Equus caballus SMIM20 Small integral membrane protein 20

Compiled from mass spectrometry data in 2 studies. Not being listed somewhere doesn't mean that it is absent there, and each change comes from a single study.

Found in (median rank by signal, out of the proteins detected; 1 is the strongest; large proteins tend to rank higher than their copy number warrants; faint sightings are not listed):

left atrium — no. 1200 of 2800 (2 studies, 600 to 1800)
left ventricle — no. 1500 of 2700 (1 study)
right atrium — no. 1900 of 3000 (1 study)